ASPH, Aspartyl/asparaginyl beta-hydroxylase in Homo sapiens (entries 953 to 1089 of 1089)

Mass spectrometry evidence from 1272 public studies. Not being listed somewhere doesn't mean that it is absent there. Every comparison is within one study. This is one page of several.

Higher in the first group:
  human MDA-MB-231 breast cancer cells | palbociclib (7 days) vs DMSO, in serum-containing medium | 1.3× (n=2)
  human MDA-MB-231 breast cancer cells | palbociclib (7 days) vs DMSO, serum-free medium for the last 24 h | 1.4× (n=3)
  serum-free culture medium of human MDA-MB-231 breast cancer cells | palbociclib (7 days) vs DMSO | 1.8× (n=3)
  human MHH-ES-1 Ewing sarcoma cells with doxycycline-inducible EWSR1-FLI1 shRNA | doxycycline-induced EWSR1-FLI1 knockdown vs untreated | 2.5× (n=3)
  hSYN1::dTomato-positive cells FACS-sorted from telencephalic organoids grown from human H9 dual reporter stem cells | day 120 vs day 40 in hSYN1::dTomato+ neurons | 1.3× (n=3)
  human OCI-Ly8 diffuse large B cell lymphoma cells | EZH2 inhibitor vs DMSO | 2.1× (n=4)
  human PANC-1 pancreatic cancer cells | PRLX-93936 (500 nM, 10 h) vs DMSO | 1.6× (n=3)
  formalin-fixed paraffin-embedded pancreas tissue from people | acinar cell carcinoma vs normal | 3.9× (n=9)
  formalin-fixed paraffin-embedded pancreas tissue from people | pancreatoblastoma vs normal | 4× (n=9)
  formalin-fixed paraffin-embedded pancreas tissue from people | pancreatic ductal adenocarcinoma vs normal | 11× (n=9)
  human PaTu-8988T pancreatic cancer cells | 5 uM brequinar (24 h) vs DMSO | 1.3× (n=3)
  human PC3 prostate cancer cells vs human RWPE-1 benign prostate epithelial cells | PC3 prostate cancer cells vs benign RWPE-1 cells, both in MEM | 3.1× (n=3)
  human RD-ES Ewing sarcoma cells with doxycycline-inducible EWSR1-FLI1 shRNA | doxycycline-induced EWSR1-FLI1 knockdown vs untreated | 3.1× (n=3)
  human ReNcell neural stem cells differentiated into neurons | day 18 vs day 0 of neuronal induction, 2D culture | 1.7× (n=2)
  human ReNcell neural stem cells differentiated into neurons | day 18 vs day 0 of neuronal induction, 3D culture | 1.4× (n=2)
  human SH-SY5Y neuroblastoma cells | retinoic acid in 10% FBS for 6 days vs undifferentiated | 1.7× (n=3)
  human SH-SY5Y neuroblastoma cells | differentiation for 10 days vs undifferentiated, wild type | 1.6× (n=3)
  full-thickness skin biopsies from leg wounds of healthy older adults | 2 days after wounding vs 1 day after wounding | 1.4× (n=14)
  patient-derived SU-DIPGXIII diffuse midline glioma cells | FB23-2 (8 µM, 24 h) vs DMSO | 3.7× (n=3)
  human SW1222 colorectal cancer cells | hypoxia vs normoxia, both at pH 6.4 | 1.6× (n=3)
  human SW620 colorectal adenocarcinoma cells vs human SW480 colorectal adenocarcinoma cells | SW620 vs SW480 cells | 1.4× (n=3)
  laser-microdissected grey matter of temporal cortex from human post-mortem brain | semantic dementia vs non-demented controls | 1.9× (n=22)
  formalin-fixed paraffin-embedded testis biopsies from men with azoospermia | Sertoli cell only syndrome vs obstructive azoospermia with normal spermatogenesis | 1.7× (n=9)
  PMA-differentiated human THP-1 macrophages vs human THP-1 cells | PMA-differentiated M0 macrophages vs undifferentiated THP-1 monocytes | 2.7× (n=3)
  human naive pluripotent stem cells differentiated in 2D culture toward trophectoderm | 2% DMSO vs N2B27 medium without DMSO | 1.5×
  human UM-Chor1 chordoma cells expressing Cas9 | TBXT-inhibiting DARPin D4 vs control DARPin E3_5, both with non-targeting sgRNA | 2.1× (n=3)
  human UM-Chor1 chordoma cells expressing Cas9 | TBXT-inhibiting DARPin D4 vs control DARPin E3_5, both with IGFBP3 knockout | 1.8× (n=3)

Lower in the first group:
  human A549 lung carcinoma cells (lysate) | actinomycin D + nutlin-3a vs untreated | 1.5× (n=3)
  primary B cells isolated from human peripheral blood and cultured | EBV infection (2 days) vs uninfected | 1.6× (n=3)
  primary B cells isolated from human peripheral blood and cultured | EBV infection (4 days) vs uninfected | 2.8× (n=3)
  primary B cells isolated from human peripheral blood and cultured | EBV infection (7 days) vs uninfected | 3.1× (n=3)
  primary B cells isolated from human peripheral blood and cultured | EBV infection (14 days) vs uninfected | 2.4× (n=3)
  engineered cardiac microtissues from human embryonic stem cell-derived cardiomyocytes and fibroblasts | hESC-macrophage engraftment vs no macrophages, day 3 | 1.5× (n=7)
  cerebrospinal fluid from human patients | subarachnoid hemorrhage vs control | 1.9× (n=4)
  secreted proteins in conditioned medium of cultured human cells | STM METTL3 inhibitor vs DMSO | 1.5× (n=4)
  human HCT116 colorectal cancer cells | BRG1 knockout after 8 months vs early time point | 1.4× (n=2)
  lysosomes purified from human HEK293T cells | LYSET knockout vs wild type | 2.3× (n=3)
  hepatic progenitor cells (day 9 of differentiation) derived from human embryonic stem cells | HNF4A DNA-binding domain deletion vs wild type, at day 9 | 1.6× (n=4)
  human Huh7.5 hepatoma cells transduced with lentivirus | dengue virus 2 infection vs mock, in empty-vector control cells | 1.9× (n=5)
  human H9 embryonic stem cell-derived induced neurons at day 12 of differentiation | FAM134C-GFP rescue vs double knockout without rescue | 1.3× (n=3)
  human induced pluripotent stem cells 201B7 vs human dermal fibroblasts HDF1388 in culture | iPSC 201B7 vs parental dermal fibroblasts | 8× (n=3)
  human KOLF2.1J iPSCs differentiated into neurons in culture | day 21 of neuronal differentiation vs undifferentiated iPSCs | 1.6× (n=5)
  human KOLF2.1J iPSCs differentiated into neurons in culture | day 28 of neuronal differentiation vs undifferentiated iPSCs | 2.6× (n=5)
  human NGN3-inducible iPSC-derived neurons (NGN3m line) differentiated in culture | day 1 vs day 0 of doxycycline-induced NGN3 differentiation | 1.5× (n=3)
  immortalized human KM155C25 skeletal muscle satellite cells | differentiation day 3 (72 h) vs proliferating myoblasts (day -1) | 1.4× (n=3)
  immortalized human KM155C25 skeletal muscle satellite cells | differentiation day 4 (96 h) vs proliferating myoblasts (day -1) | 1.4× (n=3)
  human LNCaP prostate cancer cells grown as 3D organoids in matrix | bicalutamide-resistant vs parental | 3.1× (n=4)
  human LNCaP prostate cancer cells vs human RWPE-1 benign prostate epithelial cells | LNCaP prostate cancer cells vs benign RWPE-1 cells, both in MEM | 2.3× (n=3)
  early-stage non-small cell lung cancer tumours | large cell neuroendocrine carcinoma vs adenocarcinoma | 1.6× (n=10)
  human MCF7 breast cancer cells | tamoxifen-resistant (TAMR) vs parental, both serum-starved and unstimulated | 1.5× (n=3)
  human MDA-MB-435 cells | CPYPP (10 µM, 24 h) vs untreated | 1.6× (n=2)
  WHO grade I meningioma tumour tissue from patients | formalin-fixed paraffin-embedded vs fresh frozen preservation | 2.2× (n=8)
  human PANC-1 pancreatic cancer cells | RMC-7977 (168 h) vs DMSO | 1.8× (n=3)
  pancreatic cells differentiated in vitro from human embryonic stem cell line HUES8 | day 59 duct-like organoids vs day 13 pancreatic progenitors | 1.3× (n=3)
  conditioned medium of human pancreatic stellate cells | SHP099 vs DMSO | 2× (n=3)
  human PaTu-8902 pancreatic cancer cells | 5 uM brequinar (7 days) vs DMSO | 1.7× (n=3)
  single human PC3 prostate cancer cells | cisplatin-induced drug-resistant cells vs parental | 1.5× (n=72)
  human PSN1 pancreatic cancer cells | JNJ-64619178 plus indisulam (96 h) vs DMSO | 1.6× (n=8)
  human RD embryonal rhabdomyosarcoma cells | STAU1 knockdown vs control | 1.6× (n=3)
  human induced pluripotent stem cell-derived retinal pigment epithelium monolayers | 48 h after enzymatic dissociation vs undissociated monolayer | 1.3× (n=3)
  human SH-SY5Y neuroblastoma cells | differentiated vs undifferentiated, wild type | 2× (n=3)
  sonicate fluid from arthroplasty components removed at revision surgery from people | periprosthetic joint infection vs non-infectious arthroplasty failure | 4× (n=24)
  postoperative abdominal drain fluid from patients after pancreatic surgery | postoperative leakage vs no leakage, day 3 after surgery | 1.7× (n=14)
  chromatin fraction of human U2OS cells | H2O2 (60 min) vs untreated | 1.5× (n=4)
  tissue-engineered human veins | reconditioning with whole blood vs decellularized | 1.3× (n=15)

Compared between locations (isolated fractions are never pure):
  Homo sapiens | embryonal carcinoma cells vs foreskin fibroblasts | 16× lower (n=3)
  Homo sapiens extracellular vesicles | adipocyte-fraction EVs vs stromal vascular fraction EVs | 30× higher (n=11)
  Homo sapiens | primary adipocytes vs stromal vascular fraction | 2.4× higher (n=7)
  guanidine-HCl extracts of thoracic aortic aneurysm tissue from patients | anion exchange late peak vs protein extract | 2.3× higher (n=3)
  Homo sapiens | blood outgrowth endothelial cells vs umbilical vein endothelial cells, both untreated | 2.7× higher (n=3)
  extracellular vesicles isolated by density gradient from postmortem brain tissue of individuals with Alzheimer's disease | density fraction 4 (endo-lysosomal-enriched EVs) vs fraction 1 (plasma membrane-enriched EVs) | 2.4× higher (n=8)
  extracellular vesicles isolated by density gradient from postmortem brain tissue of individuals with Alzheimer's disease | density fraction 7 (mitochondria-enriched EVs) vs fraction 4 (endo-lysosomal-enriched EVs) | 2.4× higher (n=8)
  archival FFPE triple-negative breast cancer tissue, laser-microdissected cellular neighborhoods | immune-enriched vs tumor-enriched cellular neighborhood | 1.7× lower (n=4)
  Homo sapiens culture medium | CAF secretome vs colorectal cancer cell secretome | 1.5× higher (n=9)
  Homo sapiens CD4+ T cells | membrane/organelle fraction vs cytosol, resting cells | 3.8× higher (n=3)
  cortical brain tissue of healthy adult humans | isolated cerebral vessels vs bulk cortical tissue | 5× higher (n=4)
  Homo sapiens | embryonic stem cells vs foreskin fibroblasts | 64× lower (n=3)
  laser-microdissected epithelial cells from human fallopian tube lesions and high-grade serous carcinoma | FOXJ1-positive vs FOXJ1-negative epithelium | 1.8× lower (n=25)
  Homo sapiens | fibroblasts vs embryonic stem cells | 7.9× higher (n=3)
  laser-capture microdissected formalin-fixed lung tissue from humans | fibroblastic foci vs IPF alveoli | 2.8× higher (n=12)
  Homo sapiens | fibroblasts vs iPSCs | 7.4× higher (n=3)
  Homo sapiens | foreskin fibroblasts vs H9 embryonic stem cells | 3.4× higher (n=3)
  Homo sapiens | foreskin fibroblasts vs HS980 embryonic stem cells | 4× higher (n=3)
  Homo sapiens foreskin fibroblasts | nuclear vs cytoplasmic fraction, mock-infected | 1.7× lower (n=3)
  Homo sapiens | tumor cell regions vs cancer-associated fibroblast regions | 1.8× higher (n=3)
  Homo sapiens HBMEC/ciB cells | plasma membrane vs crude membrane in HBMEC/ciB cells | 1.8× lower (n=3)
  Homo sapiens plasma membrane | HBMEC/ciB vs hCMEC/D3 plasma membrane | 2.1× lower (n=3)
  Homo sapiens hCMEC/D3 cells | plasma membrane vs crude membrane in hCMEC/D3 cells | 1.6× lower (n=3)
  Homo sapiens | HCT116 vs HCT15 cells, both with BSA vehicle | 1.7× higher (n=6)
  Homo sapiens HEK293F cells | nuclear fraction vs cytoplasmic fraction | 3× lower (n=4)
  human HEK293T cells expressing cleavable epitope-tagged REEP5 | microsomes vs cell lysate | 1.8× higher (n=3)
  human HEK293T cells expressing cleavable epitope-tagged SEC61b | microsomes vs cell lysate | 2× higher (n=3)
  Homo sapiens | HepG2 cells vs PH5CH hepatocytes | 2.4× higher (n=3)
  Homo sapiens | HLE cells vs PH5CH hepatocytes | 2.3× lower (n=3)
  Homo sapiens | HT-29 cells vs iPSCs | 4.7× higher (n=3)
  Homo sapiens | Huh-7 Lunet hepatoma cells vs HEK293 cells | 3.6× higher (n=4)
  Homo sapiens | HUVECs vs iPSCs | 3.2× higher (n=3)
  Homo sapiens | KURAMOCHI vs OVSAHO cells | 4.4× higher (n=6)
  Homo sapiens | KURAMOCHI vs NIHOVCAR3 cells | 4.8× higher (n=6)
  Homo sapiens | KURAMOCHI vs CAOV3 cells | 2.6× higher (n=6)
  extracellular vesicles from human MDA-MB-231 breast cancer cells | MoVes vs small EVs | 8.1× higher (n=3)
  human neural stem cells | nucleus vs whole cell input | 1.7× higher (n=4)
  human neural stem cells | nucleus vs cytosol | 2.1× higher (n=4)
  Homo sapiens | hSYN1::dTomato+ neurons vs SOX2::EGFP+ progenitors at day 40 | 1.5× lower (n=3)
  Homo sapiens | hSYN1::dTomato+ neurons vs SOX2::EGFP+ progenitors at day 60 | 2.1× lower (n=3)
  Homo sapiens | hSYN1::dTomato+ neurons vs SOX2::EGFP+ progenitors at day 90 | 2.1× lower (n=3)
  Homo sapiens | hSYN1::dTomato+ neurons vs SOX2::EGFP+ progenitors at day 120 | 1.3× lower (n=3)
  Homo sapiens | ductal organoids vs exocrine tissue | 6.7× higher (n=2)
  Homo sapiens | stroma vs tumor epithelium | 1.6× lower (n=15)
  Homo sapiens | RKO cells vs iPSCs | 3× higher (n=3)
  Homo sapiens | SCC-25 cells vs HSC-6 cells | 2.3× lower (n=3)
  Homo sapiens | fibroblast-like synoviocytes vs mesenchymal stromal cells | 1.9× higher (n=5)
  Homo sapiens trophectoderm stem cells | extruded nanovesicles vs whole cell lysate | 2.5× higher (n=5)
  Homo sapiens trophectoderm stem cells | extracellular vesicles vs whole cell lysate | 1.7× lower (n=6)

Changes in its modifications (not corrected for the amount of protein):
  K653 acetylation (Q12797): human HAP1 cells | HDAC3 knockout with catalytically inactive HDAC3 vs wild type | 1.3× higher (n=3)
  S10 phosphorylation (Q12797): human PANC-1 pancreatic carcinoma cells | vvDD-IL2 vaccinia virus infection vs mock | 2× higher (n=4)
  S13 phosphorylation (Q12797): human PANC-1 pancreatic carcinoma cells | vvDD-IL2 vaccinia virus infection vs mock | 3.1× higher (n=4)
  S14 phosphorylation (Q12797): human PANC-1 pancreatic carcinoma cells | vvDD-IL2 vaccinia virus infection vs mock | 2.9× higher (n=4)
  S15 phosphorylation (Q12797): human PANC-1 pancreatic carcinoma cells | vvDD-IL2 vaccinia virus infection vs mock | 1.9× higher (n=4)
  S16 phosphorylation (Q12797): human PANC-1 pancreatic carcinoma cells | vvDD-IL2 vaccinia virus infection vs mock | 2.7× higher (n=4)
  S18 phosphorylation (Q12797): human NCI-H358 lung cancer cells | MRTX1257 (24 h) vs DMSO | 1.4× lower (n=4)
  S18 phosphorylation (Q12797): human PANC-1 pancreatic carcinoma cells | vvDD-IL2 vaccinia virus infection vs mock | 2.2× higher (n=4)
  S24 phosphorylation (Q12797): human PANC-1 pancreatic carcinoma cells | vvDD-IL2 vaccinia virus infection vs mock | 2.5× higher (n=4)
  S27 phosphorylation (Q12797): human PANC-1 pancreatic carcinoma cells | vvDD-IL2 vaccinia virus infection vs mock | 6.8× higher (n=4)
  S28 phosphorylation (Q12797): human PANC-1 pancreatic carcinoma cells | vvDD-IL2 vaccinia virus infection vs mock | 1.6× higher (n=4)
  S29 phosphorylation (Q12797): human 59M ovarian cancer cells | CT45 siRNA vs control siRNA, untreated | 2.4× higher (n=4)
  S29 phosphorylation (Q12797): human 59M ovarian cancer cells | CT45 siRNA vs control siRNA, carboplatin | 2.6× higher (n=4)
  S29 phosphorylation (Q12797): human NCI-H358 lung cancer cells | MRTX1257 (24 h) vs DMSO | 1.6× lower (n=4)
  S29 phosphorylation (Q12797): human NCI-H358 lung cancer cells | MRTX1257 (72 h) vs DMSO | 1.7× lower (n=4)
  S29 phosphorylation (Q12797): human foreskin fibroblast HFF-1 cells | monkeypox virus infection (12 h) vs mock | quantified only in mock 12 h (n=5)
  S29 phosphorylation (Q12797): human pancreatic ductal adenocarcinoma cells | copanlisib plus subasumstat (24 h) vs vehicle control (24 h) | 1.8× higher (n=3)
  S29 phosphorylation (Q12797): human retinal pigment epithelial cells | USP7 inhibitor (2 h) vs untreated | 1.7× lower (n=3)
  S29 phosphorylation (Q12797): human retinal pigment epithelial cells | USP7 inhibitor (4 h) vs untreated | 2.4× lower (n=2)
  S29 phosphorylation (Q12797): human retinal pigment epithelial cells | okadaic acid vs untreated | 1.9× lower (n=3)
  S29 phosphorylation (Q12797): human RPE1 epithelial cells | DYRK1B-SFB overexpression (doxycycline, 36 h) vs DYRK1B control line | 1.4× lower (n=2)
  S29 phosphorylation (Q12797): human RPE-1 retinal pigment epithelial cells | DYRK1A(WT)-SFB overexpression vs parental | 1.8× lower (n=4)
  S29 phosphorylation (Q12797): human RPE-1 retinal pigment epithelial cells | kinase-dead DYRK1A(K188R)-SFB vs wild-type DYRK1A-SFB overexpression | 1.9× higher (n=4)